== Chromatin-associated proteome of human U2OS HPF1-knockout cells after 20 min H2O2 (rows 1–282 of 5651) ==

U2OS cells lacking HPF1, the cofactor that directs PARP1 and PARP2 to modify serine residues, were exposed to hydrogen peroxide for 20 minutes without any transfection. The chromatin-bound fraction was isolated and analysed by label-free data-independent mass spectrometry. Without HPF1, DNA damage-induced serine ADP-ribosylation of histones does not occur.

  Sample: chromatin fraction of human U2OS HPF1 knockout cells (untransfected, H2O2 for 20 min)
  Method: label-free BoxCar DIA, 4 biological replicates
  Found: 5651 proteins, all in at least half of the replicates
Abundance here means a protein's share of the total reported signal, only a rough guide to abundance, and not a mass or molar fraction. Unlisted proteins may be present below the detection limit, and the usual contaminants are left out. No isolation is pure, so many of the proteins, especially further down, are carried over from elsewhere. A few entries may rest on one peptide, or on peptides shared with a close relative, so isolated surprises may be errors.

1. H1-4/H1-3/H1-2, Histone H1.4  30000 ppm, usual location: nucleus and chromosome
2. ACTB/ACTG1/ACTA1/…, Actin, cytoplasmic 1  24000 ppm, usual location: cytoplasm and cytoskeleton
3. H2BC3/H2BC20P/H2BC19P/…, Histone H2B type 1-B  23000 ppm, usual location: nucleus and chromosome
4. H1-0, Histone H1.0  18000 ppm, usual location: nucleus and chromosome
5. H2BC12L/H2BC5/H2BC14, Histone H2B type F-S  17000 ppm, usual location: nucleus and chromosome
6. HNRNPA2B1, Heterogeneous nuclear ribonucleoproteins A2/B1  17000 ppm, usual location: nucleus and nucleoplasm
7. H3-3A, Histone H3.3  16000 ppm, usual location: nucleus and chromosome
8. HNRNPA1, Heterogeneous nuclear ribonucleoprotein A1  16000 ppm, usual location: nucleus and cytoplasm
9. H4C1, Histone H4  12000 ppm, usual location: nucleus and chromosome
10. ACTN4/ACTN1, Alpha-actinin-4  11000 ppm, usual location: nucleus and cytoplasm
11. HNRNPD, Heterogeneous nuclear ribonucleoprotein D0  10000 ppm, usual location: nucleus and cytoplasm
12. H2AZ1/H2AZ2, Histone H2A.Z  10000 ppm, usual location: nucleus and chromosome
13. H2AX, Histone H2AX  8700 ppm, usual location: nucleus and chromosome
14. PPIA, Peptidyl-prolyl cis-trans isomerase A  8300 ppm, usual location: cytoplasm and secreted
15. H3-7, Histone H3-7  8000 ppm, usual location: nucleus and chromosome
16. SRSF3, Serine/arginine-rich splicing factor 3  7600 ppm, usual location: nucleus and cytoplasm
17. HNRNPK, Heterogeneous nuclear ribonucleoprotein K  7400 ppm, usual location: cytoplasm and nucleus
18. ACTN1, Alpha-actinin-1  7200 ppm, usual location: cytoplasm and cytoskeleton
19. MACROH2A1/MACROH2A2, Core histone macro-H2A.1  7200 ppm, usual location: nucleus and chromosome
20. DDX3X/DDX5/DDX17, ATP-dependent RNA helicase DDX3X  5600 ppm, usual location: cell membrane and nucleus
21. H2AC4/H2AC25/H2AC6, Histone H2A type 1-B/E  5400 ppm, usual location: nucleus and chromosome
22. HNRNPR/SYNCRIP, Heterogeneous nuclear ribonucleoprotein R  5100 ppm, usual location: nucleus and microsome
23. HNRNPU, Heterogeneous nuclear ribonucleoprotein U  5000 ppm, usual location: nucleus and chromosome
24. FLNA, Filamin-A  4900 ppm, usual location: cytoplasm and cell cortex
25. HNRNPL, Heterogeneous nuclear ribonucleoprotein L  4600 ppm, usual location: nucleus and nucleoplasm
26. PCNA, Proliferating cell nuclear antigen  4500 ppm, usual location: nucleus
27. HNRNPC/RALYL, Heterogeneous nuclear ribonucleoproteins C1/C2  4500 ppm, usual location: nucleus
28. ILF2, Interleukin enhancer-binding factor 2  4500 ppm, usual location: nucleus and nucleolus
29. SFPQ, Splicing factor, proline- and glutamine-rich  4400 ppm, usual location: nucleus and cytoplasm
30. DHX9, ATP-dependent RNA helicase A  4300 ppm, usual location: nucleus and nucleoplasm
31. RALY, RNA-binding protein Raly  4300 ppm, usual location: nucleus
32. SRSF1, Serine/arginine-rich splicing factor 1  4300 ppm, usual location: cytoplasm and nucleus
33. DDX5/DDX17, Probable ATP-dependent RNA helicase DDX5  4200 ppm, usual location: nucleus and nucleolus
34. BANF1, Barrier-to-autointegration factor  4200 ppm, usual location: nucleus and chromosome
35. SRSF4/SRSF5/SRSF6, Serine/arginine-rich splicing factor 4  4100 ppm, usual location: nucleus
36. HNRNPDL, Heterogeneous nuclear ribonucleoprotein D-like  4000 ppm, usual location: nucleus and cytoplasm
37. HNRNPH1, Heterogeneous nuclear ribonucleoprotein H  3900 ppm, usual location: nucleus and nucleoplasm
38. SF3B1, Splicing factor 3B subunit 1  3900 ppm, usual location: nucleus
39. HNRNPAB, Heterogeneous nuclear ribonucleoprotein A/B  3800 ppm, usual location: nucleus and cytoplasm
40. HNRNPA3, Heterogeneous nuclear ribonucleoprotein A3  3700 ppm, usual location: nucleus
41. HMGA1, High mobility group protein HMG-I/HMG-Y  3700 ppm, usual location: nucleus and chromosome
42. HNRNPM, Heterogeneous nuclear ribonucleoprotein M  3700 ppm, usual location: nucleus and nucleolus
43. LGALS1, Galectin-1  3400 ppm, usual location: secreted and extracellular space
44. DDX21, Nucleolar RNA helicase 2  3400 ppm, usual location: nucleus and nucleolus
45. ILF3, Interleukin enhancer-binding factor 3  3400 ppm, usual location: nucleus and nucleolus
46. DDX39A/DDX39B, ATP-dependent RNA helicase DDX39A  3200 ppm, usual location: nucleus and cytoplasm
47. TOP1/TOP1MT, DNA topoisomerase 1  3200 ppm, usual location: nucleus and nucleolus
48. H1-10, Histone H1.10  3200 ppm, usual location: nucleus and chromosome
49. FUS, RNA-binding protein FUS  3100 ppm, usual location: nucleus
50. SRSF7, Serine/arginine-rich splicing factor 7  3000 ppm, usual location: nucleus and cytoplasm
51. ACTA1, Actin, alpha skeletal muscle  2900 ppm, usual location: cytoplasm and cytoskeleton
52. FBL, rRNA 2'-O-methyltransferase fibrillarin  2900 ppm, usual location: nucleus and nucleolus
53. LMNA, Prelamin-A/C  2900 ppm, usual location: nucleus and nucleoplasm
54. NCL, Nucleolin  2900 ppm, usual location: nucleus and nucleolus
55. SNRNP70, U1 small nuclear ribonucleoprotein 70 kDa  2800 ppm, usual location: nucleus and nucleoplasm
56. RCC1, Regulator of chromosome condensation  2800 ppm, usual location: nucleus and chromosome
57. NPM1, Nucleophosmin  2800 ppm, usual location: nucleus and nucleolus
58. SAP18, Histone deacetylase complex subunit SAP18  2700 ppm, usual location: nucleus and cytoplasm
59. HNRNPH2, Heterogeneous nuclear ribonucleoprotein H2  2700 ppm, usual location: nucleus and nucleoplasm
60. HNRNPH3/HNRNPH1/HNRNPH2, Heterogeneous nuclear ribonucleoprotein H3  2700 ppm, usual location: nucleus
61. FUBP1, Far upstream element-binding protein 1  2700 ppm, usual location: nucleus
62. RNPS1, RNA-binding protein with serine-rich domain 1  2600 ppm, usual location: nucleus and cytoplasm
63. RBMX/RBMXL1, RNA-binding motif protein, X chromosome  2600 ppm, usual location: nucleus
64. RBM3, RNA-binding protein 3  2400 ppm, usual location: nucleus and cytoplasm
65. SERPINH1, Serpin H1  2300 ppm, usual location: endoplasmic reticulum
66. HSPA5/HSPA8/HSPA2, Endoplasmic reticulum chaperone BiP  2300 ppm, usual location: endoplasmic reticulum and melanosome
67. SYNCRIP, Heterogeneous nuclear ribonucleoprotein Q  2300 ppm, usual location: cytoplasm and microsome
68. HSPD1, 60 kDa heat shock protein, mitochondrial  2200 ppm, usual location: mitochondrion
69. ERP29, Endoplasmic reticulum resident protein 29  2200 ppm, usual location: endoplasmic reticulum and melanosome
70. RBMXL2/RBMX/RBMXL1, RNA-binding motif protein, X-linked-like-2  2200 ppm, usual location: nucleus
71. SNU13, NHP2-like protein 1  2200 ppm, usual location: nucleus and nucleolus
72. SF3B3, Splicing factor 3B subunit 3  2100 ppm, usual location: nucleus
73. ELAVL1, ELAV-like protein 1  2100 ppm, usual location: cytoplasm and nucleus
74. NONO, Non-POU domain-containing octamer-binding protein  2100 ppm, usual location: nucleus and nucleolus
75. MDH2, Malate dehydrogenase, mitochondrial  2100 ppm, usual location: mitochondrion
76. PDIA3, Protein disulfide-isomerase A3  2100 ppm, usual location: endoplasmic reticulum and melanosome
77. TPM3/TPM2/TPM1/…, Tropomyosin alpha-3 chain  2000 ppm, usual location: cytoplasm and cytoskeleton
78. U2AF1, Splicing factor U2AF 35 kDa subunit  2000 ppm, usual location: nucleus
79. NOP58, Nucleolar protein 58  2000 ppm, usual location: nucleus and nucleolus
80. MATR3, Matrin-3  2000 ppm, usual location: nucleus
81. HSPE1, 10 kDa heat shock protein, mitochondrial  1900 ppm, usual location: mitochondrion
82. HSPA8/HSPA2, Heat shock cognate 71 kDa protein  1900 ppm, usual location: cytoplasm and melanosome
83. SRSF2/SRSF8, Serine/arginine-rich splicing factor 2  1800 ppm, usual location: nucleus and nucleoplasm
84. PCBP2, Poly(rC)-binding protein 2  1700 ppm, usual location: nucleus and cytoplasm
85. CORO1C, Coronin-1C  1700 ppm, usual location: cell membrane and cell projection
86. TOP2A, DNA topoisomerase 2-alpha  1700 ppm, usual location: cytoplasm and nucleus
87. EZR/MSN/RDX, Ezrin  1700 ppm, usual location: apical cell membrane and cell projection
88. PPIB, Peptidyl-prolyl cis-trans isomerase B  1600 ppm, usual location: virion and endoplasmic reticulum
89. SNRPA, U1 small nuclear ribonucleoprotein A  1600 ppm, usual location: nucleus
90. SNRPD2, Small nuclear ribonucleoprotein Sm D2  1600 ppm, usual location: cytoplasm and cytosol
91. SRSF6, Serine/arginine-rich splicing factor 6  1600 ppm, usual location: nucleus
92. AHNAK, Neuroblast differentiation-associated protein AHNAK  1500 ppm, usual location: nucleus
93. VAPB, Vesicle-associated membrane protein-associated protein B/C  1500 ppm, usual location: endoplasmic reticulum
94. RPL23A, Large ribosomal subunit protein uL23  1500 ppm, usual location: cytoplasm and nucleus
95. DDX50/DDX21, ATP-dependent RNA helicase DDX50  1500 ppm, usual location: nucleus and nucleolus
96. RAN, GTP-binding nuclear protein Ran  1500 ppm, usual location: nucleus and cytoplasm
97. XRCC6, X-ray repair cross-complementing protein 6  1500 ppm, usual location: nucleus and chromosome
98. H1-1, Histone H1.1  1400 ppm, usual location: nucleus and chromosome
99. KHSRP, Far upstream element-binding protein 2  1400 ppm, usual location: nucleus and cytoplasm
100. DDX39B, Spliceosome RNA helicase DDX39B  1400 ppm, usual location: nucleus and cytoplasm
101. SF3B2, Splicing factor 3B subunit 2  1400 ppm, usual location: nucleus
102. H1-2, Histone H1.2  1300 ppm, usual location: nucleus and chromosome
103. DBN1, Drebrin  1300 ppm, usual location: cytoplasm and cell projection
104. GAPDH, Glyceraldehyde-3-phosphate dehydrogenase  1300 ppm, usual location: cytoplasm and cytosol
105. PPIF, Peptidyl-prolyl cis-trans isomerase F, mitochondrial  1300 ppm, usual location: mitochondrion
106. NUMA1, Nuclear mitotic apparatus protein 1  1300 ppm, usual location: nucleus and nucleoplasm
107. EIF4A3, Eukaryotic initiation factor 4A-III  1300 ppm, usual location: nucleus and cytoplasm
108. ALYREF, THO complex subunit 4  1300 ppm, usual location: nucleus and cytoplasm
109. RPLP2, Large ribosomal subunit protein P2  1300 ppm
110. SPTAN1, Spectrin alpha chain, non-erythrocytic 1  1300 ppm, usual location: cytoplasm and cytoskeleton
111. DDX17, Probable ATP-dependent RNA helicase DDX17  1200 ppm, usual location: nucleus and nucleolus
112. CLTC, Clathrin heavy chain 1  1200 ppm, usual location: cytoplasmic vesicle membrane and membrane
113. PHYKPL, 5-phosphohydroxy-L-lysine phospho-lyase  1200 ppm, usual location: mitochondrion
114. SPTBN1, Spectrin beta chain, non-erythrocytic 1  1200 ppm, usual location: cytoplasm and cytoskeleton
115. RALYL, RNA-binding Raly-like protein  1200 ppm, found in 2 of 4
116. KHDRBS1, KH domain-containing, RNA-binding, signal transduction-associated protein 1  1200 ppm, usual location: nucleus and cytoplasm
117. PCBP1/PCBP2, Poly(rC)-binding protein 1  1200 ppm, usual location: nucleus and cytoplasm
118. P4HB, Protein disulfide-isomerase  1200 ppm, usual location: endoplasmic reticulum and melanosome
119. PARP1, Poly [ADP-ribose] polymerase 1  1200 ppm, usual location: chromosome and nucleus
120. NOP2, 28S rRNA (cytosine(4447)-C(5))-methyltransferase  1100 ppm, usual location: nucleus and nucleolus
121. HSD17B10, 3-hydroxyacyl-CoA dehydrogenase type-2  1100 ppm, usual location: mitochondrion
122. PRPF8, Pre-mRNA-processing-splicing factor 8  1100 ppm, usual location: nucleus
123. RBM14, RNA-binding protein 14  1100 ppm, usual location: nucleus and nucleolus
124. CS, Citrate synthase, mitochondrial  1100 ppm, usual location: mitochondrion
125. MED23, Mediator of RNA polymerase II transcription subunit 23  1100 ppm, usual location: nucleus
126. CFL1, Cofilin-1  1100 ppm, usual location: nucleus and cytoplasm
127. SNRPA1, U2 small nuclear ribonucleoprotein A'  1100 ppm, usual location: nucleus
128. TPM1, Tropomyosin alpha-1 chain  1100 ppm, usual location: cytoplasm and cytoskeleton
129. CBX3, Chromobox protein homolog 3  1100 ppm, usual location: nucleus
130. DDX47, Probable ATP-dependent RNA helicase DDX47  1100 ppm, usual location: nucleus and nucleolus
131. BCLAF1, Bcl-2-associated transcription factor 1  1100 ppm, usual location: cytoplasm and nucleus
132. SMARCA5/SMARCA1, SWI/SNF-related matrix-associated actin-dependent regulator of chromatin subfamily A member 5  1100 ppm, usual location: nucleus and chromosome
133. EFTUD2, 116 kDa U5 small nuclear ribonucleoprotein component  1100 ppm, usual location: nucleus
134. ATP5F1B, ATP synthase F(1) complex subunit beta, mitochondrial  1100 ppm, usual location: mitochondrion
135. AP2M1, AP-2 complex subunit mu  1100 ppm, usual location: cell membrane and membrane
136. TFAM, Transcription factor A, mitochondrial  1100 ppm, usual location: mitochondrion
137. RPS25, Small ribosomal subunit protein eS25  1000 ppm, usual location: cytoplasm
138. RSL1D1, Ribosomal L1 domain-containing protein 1  1000 ppm, usual location: nucleus and nucleolus
139. RBM39, RNA-binding protein 39  1000 ppm, usual location: nucleus
140. XRCC5, X-ray repair cross-complementing protein 5  1000 ppm, usual location: nucleus and nucleolus
141. CAPZA2/CAPZA1, F-actin-capping protein subunit alpha-2  1000 ppm
142. RPL12, Large ribosomal subunit protein uL11  1000 ppm, usual location: cytoplasm
143. PRDX3, Thioredoxin-dependent peroxide reductase, mitochondrial  1000 ppm, usual location: mitochondrion and cytoplasm
144. HNRNPF, Heterogeneous nuclear ribonucleoprotein F  1000 ppm, usual location: nucleus and nucleoplasm
145. PRPF19, Pre-mRNA-processing factor 19  1000 ppm, usual location: nucleus and nucleoplasm
146. DKC1, H/ACA ribonucleoprotein complex subunit DKC1  990 ppm, usual location: nucleus and nucleolus
147. SRSF9, Serine/arginine-rich splicing factor 9  980 ppm, usual location: nucleus
148. RAC1, Ras-related C3 botulinum toxin substrate 1  960 ppm, usual location: cell membrane and melanosome
149. FN1, Fibronectin  960 ppm, usual location: secreted and extracellular space
150. HSPA9, Stress-70 protein, mitochondrial  960 ppm, usual location: mitochondrion and nucleus
151. SSRP1, FACT complex subunit SSRP1  950 ppm, usual location: nucleus and nucleolus
152. SNRNP200, U5 small nuclear ribonucleoprotein 200 kDa helicase  950 ppm, usual location: nucleus
153. EEF1D, Elongation factor 1-delta  940 ppm, usual location: nucleus
154. FAU, Ubiquitin-like FUBI-ribosomal protein eS30 fusion protein  940 ppm, usual location: cytoplasm and nucleus
155. MACROH2A2, Core histone macro-H2A.2  940 ppm, usual location: nucleus and chromosome
156. PSIP1, PC4 and SFRS1-interacting protein  930 ppm, usual location: nucleus
157. RPS27A/UBA52, Ubiquitin-ribosomal protein eS31 fusion protein  920 ppm, usual location: cytoplasm and nucleus
158. WDR1, WD repeat-containing protein 1  910 ppm, usual location: cytoplasm and cytoskeleton
159. ELAVL2/ELAVL1, ELAV-like protein 2  910 ppm
160. EEF2/EFTUD2, Elongation factor 2  910 ppm, usual location: cytoplasm and nucleus
161. HSP90B1, Endoplasmin  900 ppm, usual location: endoplasmic reticulum and sarcoplasmic reticulum lumen
162. POLR2A, DNA-directed RNA polymerase II subunit RPB1  900 ppm, usual location: nucleus and cytoplasm
163. SPTBN2/SPTB/SPTBN1, Spectrin beta chain, non-erythrocytic 2  890 ppm, usual location: cytoplasm and cytoskeleton
164. HSP90AB1, Heat shock protein HSP 90-beta  890 ppm, usual location: cytoplasm and melanosome
165. PACSIN3, Protein kinase C and casein kinase substrate in neurons protein 3  890 ppm, usual location: cytoplasm and cell membrane
166. HNRNPA0, Heterogeneous nuclear ribonucleoprotein A0  890 ppm, usual location: nucleus
167. MRTO4, mRNA turnover protein 4 homolog  890 ppm, usual location: nucleus and nucleolus
168. SF3B6, Splicing factor 3B subunit 6  890 ppm, usual location: nucleus
169. NOP56, Nucleolar protein 56  880 ppm, usual location: nucleus and nucleolus
170. RPL31, Large ribosomal subunit protein eL31  880 ppm, usual location: cytoplasm
171. SNRPC, U1 small nuclear ribonucleoprotein C  870 ppm, usual location: nucleus
172. ARPC4, Actin-related protein 2/3 complex subunit 4  870 ppm, usual location: cytoplasm and cytoskeleton
173. NHP2, H/ACA ribonucleoprotein complex subunit 2  860 ppm, usual location: nucleus and nucleolus
174. SUPT16H, FACT complex subunit SPT16  860 ppm, usual location: nucleus and chromosome
175. MAGOH, Protein mago nashi homolog  850 ppm, usual location: nucleus and cytoplasm
176. ATP5F1A, ATP synthase F(1) complex subunit alpha, mitochondrial  850 ppm, usual location: mitochondrion and cell membrane
177. SHMT2, Serine hydroxymethyltransferase, mitochondrial  850 ppm, usual location: mitochondrion and cytoplasm
178. PTBP1, Polypyrimidine tract-binding protein 1  850 ppm, usual location: nucleus
179. FLNB/FLNA/FLNC, Filamin-B  850 ppm, usual location: cytoplasm and cell cortex
180. FEN1, Flap endonuclease 1  840 ppm, usual location: nucleus and nucleolus
181. SAFB2/SAFB, Scaffold attachment factor B2  840 ppm, usual location: cytoplasm and nucleus
182. TUBB/TUBB4B, Tubulin beta chain  840 ppm, usual location: cytoplasm and cytoskeleton
183. SARNP, SAP domain-containing ribonucleoprotein  840 ppm, usual location: nucleus
184. THRAP3, Thyroid hormone receptor-associated protein 3  830 ppm, usual location: nucleus and nucleoplasm
185. PDIA6, Protein disulfide-isomerase A6  830 ppm, usual location: endoplasmic reticulum and cell membrane
186. AP2A2/AP2A1, AP-2 complex subunit alpha-2  830 ppm, usual location: cell membrane and membrane
187. SNRPD1, Small nuclear ribonucleoprotein Sm D1  830 ppm, usual location: cytoplasm and cytosol
188. HNRNPUL2, Heterogeneous nuclear ribonucleoprotein U-like protein 2  820 ppm, usual location: nucleus
189. GRSF1, G-rich sequence factor 1  820 ppm, usual location: mitochondrion and cytoplasm
190. CANX, Calnexin  810 ppm, usual location: endoplasmic reticulum and mitochondrion
191. PPP1CA, Serine/threonine-protein phosphatase PP1-alpha catalytic subunit  810 ppm, usual location: cytoplasm and nucleus
192. EMG1, Ribosomal RNA small subunit methyltransferase NEP1  810 ppm, usual location: nucleus and nucleolus
193. GANAB, Neutral alpha-glucosidase AB  800 ppm, usual location: endoplasmic reticulum and Golgi
194. YWHAZ, 14-3-3 protein zeta/delta  780 ppm, usual location: cytoplasm and melanosome
195. EEF1G, Elongation factor 1-gamma  780 ppm
196. RPL11, Large ribosomal subunit protein uL5  780 ppm, usual location: nucleus and nucleolus
197. KHDRBS3/KHDRBS1, KH domain-containing, RNA-binding, signal transduction-associated protein 3  770 ppm, usual location: nucleus
198. CELF1, CUGBP Elav-like family member 1  770 ppm, usual location: nucleus and cytoplasm
199. CBX5, Chromobox protein homolog 5  770 ppm, usual location: nucleus and chromosome
200. TOP2B, DNA topoisomerase 2-beta  770 ppm, usual location: nucleus and nucleolus
201. RPS19, Small ribosomal subunit protein eS19  760 ppm, usual location: cytoplasm and nucleus
202. HK1, Hexokinase-1  760 ppm, usual location: mitochondrion and cytoplasm
203. HADHB, Trifunctional enzyme subunit beta, mitochondrial  760 ppm, usual location: mitochondrion and endoplasmic reticulum
204. SF3A1, Splicing factor 3A subunit 1  760 ppm, usual location: nucleus
205. PRKDC, DNA-dependent protein kinase catalytic subunit  750 ppm, usual location: nucleus and nucleolus
206. RPL10A, Large ribosomal subunit protein uL1  750 ppm, usual location: cytoplasm
207. RPS15A, Small ribosomal subunit protein uS8  740 ppm, usual location: cytoplasm and nucleus
208. U2AF2, Splicing factor U2AF 65 kDa subunit  740 ppm, usual location: nucleus
209. HDAC1/HDAC2, Histone deacetylase 1  740 ppm, usual location: nucleus
210. RAB15, Ras-related protein Rab-15  740 ppm, usual location: cell membrane
211. EPB41L2, Band 4.1-like protein 2  740 ppm, usual location: cytoplasm and cytoskeleton
212. VCP, Transitional endoplasmic reticulum ATPase  730 ppm, usual location: cytoplasm and cytosol
213. METAP1, Methionine aminopeptidase 1  730 ppm, usual location: cytoplasm
214. CDC5L, Cell division cycle 5-like protein  730 ppm, usual location: nucleus and cytoplasm
215. CCT8, T-complex protein 1 subunit theta  720 ppm, usual location: cytoplasm and cytoskeleton
216. HNRNPUL1, Heterogeneous nuclear ribonucleoprotein U-like protein 1  710 ppm, usual location: nucleus
217. HADHA, Trifunctional enzyme subunit alpha, mitochondrial  710 ppm, usual location: mitochondrion
218. SNRPB, Small nuclear ribonucleoprotein-associated proteins B and B'  710 ppm, usual location: cytoplasm and cytosol
219. PDLIM7, PDZ and LIM domain protein 7  710 ppm, usual location: cytoplasm and cytoskeleton
220. FKBP2, Peptidyl-prolyl cis-trans isomerase FKBP2  700 ppm, usual location: endoplasmic reticulum
221. DHX15, ATP-dependent RNA helicase DHX15  700 ppm, usual location: nucleus and nucleolus
222. PRDX1/PRDX4, Peroxiredoxin-1  700 ppm, usual location: cytoplasm and melanosome
223. CCAR1, Cell division cycle and apoptosis regulator protein 1  700 ppm, usual location: cytoplasm and perinuclear region
224. COX6B1, Cytochrome c oxidase subunit 6B1  690 ppm, usual location: mitochondrion
225. TUFM, Elongation factor Tu, mitochondrial  690 ppm, usual location: mitochondrion
226. CCT7, T-complex protein 1 subunit eta  690 ppm, usual location: cytoplasm
227. SMC1A, Structural maintenance of chromosomes protein 1A  690 ppm, usual location: nucleus and chromosome
228. SF3A3, Splicing factor 3A subunit 3  680 ppm, usual location: nucleus
229. PABPN1, Polyadenylate-binding protein 2  680 ppm, usual location: nucleus and cytoplasm
230. GOT2, Aspartate aminotransferase, mitochondrial  680 ppm, usual location: mitochondrion and cell membrane
231. YWHAQ/YWHAB/SFN/…, 14-3-3 protein theta  680 ppm, usual location: cytoplasm
232. CAPZA1, F-actin-capping protein subunit alpha-1  670 ppm, usual location: cytoplasm and cytoskeleton
233. HMGN2, Non-histone chromosomal protein HMG-17  670 ppm, usual location: nucleus and cytoplasm
234. ACIN1, Apoptotic chromatin condensation inducer in the nucleus  670 ppm, usual location: nucleus and nucleoplasm
235. ZFR, Zinc finger RNA-binding protein  660 ppm, usual location: nucleus and cytoplasm
236. KDM2A, Lysine-specific demethylase 2A  660 ppm, usual location: nucleus and nucleoplasm
237. COLGALT1, Procollagen galactosyltransferase 1  660 ppm, usual location: endoplasmic reticulum
238. CSTF2, Cleavage stimulation factor subunit 2  660 ppm, usual location: nucleus
239. BCAP31, B-cell receptor-associated protein 31  660 ppm, usual location: endoplasmic reticulum
240. TJP1, Tight junction protein 1  650 ppm, usual location: cell membrane and cell junction
241. CALR, Calreticulin  650 ppm, usual location: endoplasmic reticulum and cytoplasm
242. DDX18, ATP-dependent RNA helicase DDX18  650 ppm, usual location: nucleus and nucleolus
243. RBM25, RNA-binding protein 25  650 ppm, usual location: nucleus and cytoplasm
244. TARDBP, TAR DNA-binding protein 43  650 ppm, usual location: nucleus and cytoplasm
245. RPS7, Small ribosomal subunit protein eS7  630 ppm, usual location: cytoplasm and cytoskeleton
246. RPL18, Large ribosomal subunit protein eL18  630 ppm, usual location: cytoplasm and cytosol
247. RPS18, Small ribosomal subunit protein uS13  630 ppm, usual location: cytoplasm
248. CLTA, Clathrin light chain A  630 ppm, usual location: cytoplasmic vesicle membrane and membrane
249. ADAR, Double-stranded RNA-specific adenosine deaminase  630 ppm, usual location: cytoplasm and nucleus
250. MANF, Mesencephalic astrocyte-derived neurotrophic factor  620 ppm, usual location: secreted and endoplasmic reticulum
251. SSBP1, Single-stranded DNA-binding protein, mitochondrial  620 ppm, usual location: mitochondrion
252. PHF5A, PHD finger-like domain-containing protein 5A  620 ppm, usual location: nucleus
253. RPL22, Large ribosomal subunit protein eL22  610 ppm, usual location: cytoplasm
254. DYNLL1/DYNLL2, Dynein light chain 1, cytoplasmic  610 ppm, usual location: cytoplasm and cytoskeleton
255. RAB13/RAB15/RAB8A/…, Ras-related protein Rab-13  600 ppm, usual location: cell membrane and cytoplasmic vesicle membrane
256. GAR1, H/ACA ribonucleoprotein complex subunit 1  600 ppm, usual location: nucleus and nucleolus
257. TCP1, T-complex protein 1 subunit alpha  600 ppm, usual location: cytoplasm and cytosol
258. SYNPO, Synaptopodin  600 ppm, usual location: cytoplasm and cytoskeleton
259. LRRC59, Leucine-rich repeat-containing protein 59  600 ppm, usual location: microsome membrane and endoplasmic reticulum
260. RBM4B/RBM4, RNA-binding protein 4B  590 ppm, usual location: nucleus and nucleolus
261. VDAC2, Non-selective voltage-gated ion channel VDAC2  590 ppm, usual location: mitochondrion and membrane
262. MSN, Moesin  590 ppm, usual location: cell membrane and cytoplasm
263. SLC25A5/SLC25A6, ADP/ATP translocase 2  590 ppm, usual location: mitochondrion and membrane
264. TMEM109, Voltage-gated monoatomic cation channel TMEM109  590 ppm, usual location: nucleus and endoplasmic reticulum
265. DHRS2, Dehydrogenase/reductase SDR family member 2, mitochondrial  590 ppm, usual location: mitochondrion and nucleus
266. AP2A1, AP-2 complex subunit alpha-1  590 ppm, usual location: cell membrane and membrane
267. MYBBP1A, Myb-binding protein 1A  590 ppm, usual location: cytoplasm and nucleus
268. HSP90AA1/HSP90AB1/HSP90AB2P, Heat shock protein HSP 90-alpha  590 ppm, usual location: nucleus and cytoplasm
269. RPL34, Large ribosomal subunit protein eL34  590 ppm, usual location: cytoplasm and cytosol
270. SNRPF, Small nuclear ribonucleoprotein F  590 ppm, usual location: cytoplasm and cytosol
271. SMU1, WD40 repeat-containing protein SMU1  580 ppm, usual location: cytoplasm and nucleus
272. CKAP4, Cytoskeleton-associated protein 4  580 ppm, usual location: endoplasmic reticulum and cell membrane
273. EIF5A, Eukaryotic translation initiation factor 5A-1  580 ppm, usual location: cytoplasm and nucleus
274. CCT3, T-complex protein 1 subunit gamma  570 ppm, usual location: cytoplasm
275. MYL6, Myosin light polypeptide 6  570 ppm
276. PNN, Pinin  570 ppm, usual location: nucleus and cell junction
277. LDHA/LDHB, L-lactate dehydrogenase A chain  570 ppm, usual location: cytoplasm
278. PUF60, Poly(U)-binding-splicing factor PUF60  570 ppm, usual location: nucleus
279. ERH, Enhancer of rudimentary homolog  560 ppm, usual location: nucleus
280. NUDT21, Cleavage and polyadenylation specificity factor subunit 5  560 ppm, usual location: nucleus and cytoplasm
281. MTREX, Exosome RNA helicase MTR4  560 ppm, usual location: nucleus and nucleoplasm
282. SAFB, Scaffold attachment factor B1  560 ppm, usual location: nucleus

Linker and core histones, including H1 variants, macroH2A.1 and H2A.Z, dominate the top of the list together with hnRNPs and splicing factors. PCNA and topoisomerase 1 are also prominent.